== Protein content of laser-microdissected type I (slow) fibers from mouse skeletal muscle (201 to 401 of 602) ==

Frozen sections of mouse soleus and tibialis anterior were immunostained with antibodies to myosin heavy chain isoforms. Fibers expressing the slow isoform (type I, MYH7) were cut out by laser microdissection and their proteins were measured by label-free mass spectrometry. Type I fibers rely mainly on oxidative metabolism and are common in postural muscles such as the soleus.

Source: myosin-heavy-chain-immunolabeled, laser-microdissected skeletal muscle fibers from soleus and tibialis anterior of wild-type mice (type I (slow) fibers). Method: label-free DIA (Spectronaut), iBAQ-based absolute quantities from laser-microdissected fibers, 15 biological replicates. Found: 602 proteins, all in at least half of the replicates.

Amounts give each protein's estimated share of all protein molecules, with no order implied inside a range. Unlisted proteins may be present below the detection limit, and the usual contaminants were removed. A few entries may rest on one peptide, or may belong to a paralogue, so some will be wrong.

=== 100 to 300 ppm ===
- Acadm, Medium-chain specific acyl-CoA dehydrogenase, mitochondrial
- Aco2, Aconitate hydratase, mitochondrial
- Actg2, Actin, gamma-enteric smooth muscle
- Agl, Amylo-1,6-glucosidase, 4-alpha-glucanotransferase
- Ahnak, AHNAK nucleoprotein (desmoyokin)
- Alb, Albumin
- Aldoa, Fructose-bisphosphate aldolase A
- Apool, MICOS complex subunit Mic27
- Aqp1, Aquaporin-1
- Arl6ip5, PRA1 family protein 3
- Bag3, BAG family molecular chaperone regulator 3
- Bgn, Biglycan
- Cacna2d1, Voltage-dependent calcium channel subunit alpha-2/delta-1
- Camk2g, Calcium/calmodulin-dependent protein kinase type II subunit gamma
- Cand2, Cullin-associated NEDD8-dissociated protein 2
- Cavin1, Caveolae-associated protein 1
- Cs, Citrate synthase, mitochondrial
- Dag1, Dystroglycan 1
- Ddb1, DNA damage-binding protein 1
- Dld, Dihydrolipoyl dehydrogenase, mitochondrial
- Dpt, Dermatopontin
- Eef2, Elongation factor 2
- Elob, Elongin-B
- Etfa, Electron transfer flavoprotein subunit alpha, mitochondrial
- Etfb, Electron transfer flavoprotein subunit beta
- Fam162a, Protein FAM162A
- Farsb, Phenylalanine--tRNA ligase beta subunit
- Fhl3, Four and a half LIM domains protein 3
- Fitm1, Fat storage-inducing transmembrane protein 1
- Fmod, Fibromodulin
- Fxr1, RNA-binding protein FXR1
- Hba-a1, Alpha globin 1 (Alpha globin 2) (Alpha-globin) (Globin c1) (Hemoglobin alpha, adult chain 1) (Hemoglobin alpha, adult chain 2)
- Hspa5, Endoplasmic reticulum chaperone BiP
- Hspa9, Stress-70 protein, mitochondrial
- Hspb1, Heat shock protein beta-1
- Idh3g, Isocitrate dehydrogenase [NAD] subunit gamma 1, mitochondrial
- Igkc, Immunoglobulin kappa constant
- Ldhb, L-lactate dehydrogenase B chain
- Lmnb1, Lamin-B1
- Lmod2, Leiomodin-2
- Mccc1, Methylcrotonoyl-CoA carboxylase subunit alpha, mitochondrial
- Mgst3, Glutathione S-transferase 3, mitochondrial
- Micos13, MICOS complex subunit MIC13
- Mpc2, Mitochondrial pyruvate carrier 2
- Mpz, Myelin protein P0
- Mtnd5, NADH-ubiquinone oxidoreductase chain 5
- Mtx2, Metaxin-2
- Myh9, Myosin-9
- Mypn, Myopalladin
- Ndufa3, NADH dehydrogenase [ubiquinone] 1 alpha subcomplex subunit 3
- Ndufa5, NADH dehydrogenase [ubiquinone] 1 alpha subcomplex subunit 5
- Ndufa7, NADH dehydrogenase [ubiquinone] 1 alpha subcomplex subunit 7
- Ndufb1, NADH dehydrogenase [ubiquinone] 1 beta subcomplex subunit 1
- Ndufb11, NADH dehydrogenase [ubiquinone] 1 beta subcomplex subunit 11, mitochondrial
- Ndufb9, NADH dehydrogenase [ubiquinone] 1 beta subcomplex subunit 9
- Nid2, Nidogen-2
- Nrap, Nebulin-related-anchoring protein
- Pbxip1, Pre-B-cell leukemia transcription factor-interacting protein 1
- Pccb, Propionyl-CoA carboxylase beta chain, mitochondrial
- Pdhx, Pyruvate dehydrogenase protein X component, mitochondrial
- Pdk4, [Pyruvate dehydrogenase (acetyl-transferring)] kinase isozyme 4, mitochondrial
- Pdlim3, PDZ and LIM domain protein 3
- Plin4, Perilipin-4
- Ppp3ca, Protein phosphatase 3 catalytic subunit alpha
- Prelp, Prolargin
- Rpl12, Large ribosomal subunit protein uL11
- Rpl13, Large ribosomal subunit protein eL13
- Rpl27, Large ribosomal subunit protein eL27
- Rpl27a, Large ribosomal subunit protein uL15
- Rpl34, Large ribosomal subunit protein eL34
- Rpl4, Large ribosomal subunit protein uL4
- Rpl6, Large ribosomal subunit protein eL6
- Rpl7, Large ribosomal subunit protein uL30
- Rplp2, Large ribosomal subunit protein P2
- Rps14, Small ribosomal subunit protein uS11
- Rps2, Small ribosomal subunit protein uS5
- Rps26, Small ribosomal subunit protein eS26
- Rtn4, Reticulon-4
- Sbk2, Serine/threonine-protein kinase SBK2
- Sdhd, Succinate dehydrogenase [ubiquinone] cytochrome b small subunit, mitochondrial
- Sgca, Alpha-sarcoglycan
- Sgcg, Gamma-sarcoglycan
- Slc27a1, Long-chain fatty acid transport protein 1
- Smyd1, Histone-lysine N-methyltransferase Smyd1
- Speg, Striated muscle-specific serine/threonine-protein kinase
- Sptan1, Spectrin alpha chain, non-erythrocytic 1
- Sptb, Spectrin beta chain
- Sptbn1, Spectrin beta chain, non-erythrocytic 1
- Sucla2, Succinate--CoA ligase [ADP-forming] subunit beta, mitochondrial
- Sync, Syncoilin
- Synm, Synemin
- Sypl2, Synaptophysin-like protein 2
- Tgm2, Protein-glutamine gamma-glutamyltransferase 2
- Tmem38a, Trimeric intracellular cation channel type A
- Tuba1a, Tubulin alpha-1A chain
- Tufm, Elongation factor Tu, mitochondrial
- Ugp2, UTP--glucose-1-phosphate uridylyltransferase
- Vapa, Vesicle-associated membrane protein-associated protein A
- Vcl, Vinculin
- Wfs1, Wolframin
- Ywhae, 14-3-3 protein epsilon

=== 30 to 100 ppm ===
- Abcb7, Iron-sulfur clusters transporter ABCB7, mitochondrial
- Acacb, Acetyl-CoA carboxylase 2
- Acadl, Long-chain-specific acyl-CoA dehydrogenase, mitochondrial
- Actr1b, Beta-centractin
- Adipoq, Adiponectin
- Afg3l2, Mitochondrial inner membrane m-AAA protease component AFG3L2
- Ak1, Adenylate kinase isoenzyme 1
- Ankrd2, Ankyrin repeat domain-containing protein 2
- Anxa11, Annexin A11
- Anxa2, Annexin A2
- Anxa6, Annexin A6
- Apobec2, C->U-editing enzyme APOBEC-2
- Atad1, Outer mitochondrial transmembrane helix translocase
- Camk2a, Calcium/calmodulin-dependent protein kinase type II subunit alpha
- Camk2b, Calcium/calmodulin-dependent protein kinase II, beta, isoform CRA_b (Calcium/calmodulin-dependent protein kinase type II subunit beta)
- Cap2, Adenylyl cyclase-associated protein 2
- Cavin4, Caveolae-associated protein 4
- Cct6a, T-complex protein 1 subunit zeta
- Cdh13, Cadherin-13
- Cenpv, Centromere protein V
- Cisd2, CDGSH iron-sulfur domain-containing protein 2
- Cmya5, Cardiomyopathy-associated protein 5
- Coq3, Ubiquinone biosynthesis O-methyltransferase, mitochondrial
- Cpt2, Carnitine O-palmitoyltransferase 2, mitochondrial
- Csrp3, Cysteine and glycine-rich protein 3
- Dars1, Aspartate--tRNA ligase, cytoplasmic
- Ddost, Dolichyl-diphosphooligosaccharide--protein glycosyltransferase 48 kDa subunit
- Dhrs7c, Dehydrogenase/reductase SDR family member 7C
- Dnaja3, DnaJ homolog subfamily A member 3, mitochondrial
- Dnaja4, DnaJ homolog subfamily A member 4
- Dnajc11, DnaJ homolog subfamily C member 11
- Dsp, Desmoplakin
- E9QQ93, Xin actin-binding repeat-containing protein 1
- Eef1g, Elongation factor 1-gamma
- Eln, Elastin
- Eprs1, Bifunctional glutamate/proline--tRNA ligase
- Fabp3, Fatty acid-binding protein, heart
- Fitm2, Acyl-coenzyme A diphosphatase FITM2
- Fundc2, FUN14 domain-containing protein 2
- Got1, Aspartate aminotransferase, cytoplasmic
- H1-5, Histone H1.5
- Hsd17b4, Peroxisomal multifunctional enzyme type 2
- Hspa1a, Heat shock 70 kDa protein 1A
- Hspb8, Heat shock protein beta-8
- Itgb1, Integrin beta-1
- Lama4, Laminin subunit alpha-4
- Letm1, Mitochondrial proton/calcium exchanger protein
- Lmod3, Leiomodin-3
- Lnpk, Endoplasmic reticulum junction formation protein lunapark
- Map4, Microtubule-associated protein 4
- Mccc2, Methylcrotonoyl-CoA carboxylase beta chain, mitochondrial
- Mcpt4, Mast cell protease 4 (Mast cell protease 4, isoform CRA_a)
- Mrpl12, Large ribosomal subunit protein bL12m
- Mtarc2, Mitochondrial amidoxime reducing component 2
- Mtco1, Cytochrome c oxidase subunit 1
- Mtfp1, Mitochondrial fission process protein 1
- Mtnd1, NADH-ubiquinone oxidoreductase chain 1
- Mylpf, Myosin regulatory light chain 2, skeletal muscle isoform
- Myo1c, Unconventional myosin-Ic
- Ndrg2, Protein NDRG2
- Ogn, Mimecan
- Pacsin3, Protein kinase C and casein kinase II substrate protein 3
- Pcca, Propionyl-CoA carboxylase alpha chain, mitochondrial
- Phkb, Phosphorylase b kinase regulatory subunit beta
- Ppp1r12b, Protein phosphatase 1 regulatory subunit 12B
- Psmc4, 26S proteasome regulatory subunit 6B
- Psmc6, 26S proteasome regulatory subunit 10B
- Psmd1, 26S proteasome non-ATPase regulatory subunit 1
- Rab18, Ras-related protein Rab-18
- Rab2a, Ras-related protein Rab-2A
- Rab5a, Ras-related protein Rab-5A
- Rab7a, Ras-related protein Rab-7a
- Reep5, Receptor expression-enhancing protein
- Rpl13a, Large ribosomal subunit protein uL13
- Rpl23a, Large ribosomal subunit protein uL23
- Rpl31, Large ribosomal subunit protein eL31
- Rpl35, Large ribosomal subunit protein uL29
- Rpl35a, Large ribosomal subunit protein eL33
- Rpl3l, Large ribosomal subunit protein uL3-like
- Rpn1, Dolichyl-diphosphooligosaccharide--protein glycosyltransferase subunit 1
- Rps23, Small ribosomal subunit protein uS12
- Rps3a, Small ribosomal subunit protein eS1
- Rps4x, Small ribosomal subunit protein eS4
- Rps6, Small ribosomal subunit protein eS6
- Sacm1l, Phosphatidylinositol-3-phosphatase SAC1
- Sdhc, Succinate dehydrogenase cytochrome b560 subunit, mitochondrial
- Stim1, Stromal interaction molecule 1
- Suclg1, Succinate--CoA ligase [ADP/GDP-forming] subunit alpha, mitochondrial
- Sun2, SUN domain-containing protein 2
- Tecr, Very-long-chain enoyl-CoA reductase
- Tmem65, Transmembrane protein 65
- Tmod1, Tropomodulin-1
- Tnxb, Tenascin X (Tenascin XB)
- Tpi1, Triosephosphate isomerase
- Tuba8, Tubulin alpha-8 chain
- Tubb5, Tubulin beta-5 chain
- Unc45b, Protein unc-45 homolog B
- Uqcrh, Cytochrome b-c1 complex subunit 6, mitochondrial
- Vcp, Transitional endoplasmic reticulum ATPase
- Ybx3, Y-box-binding protein 3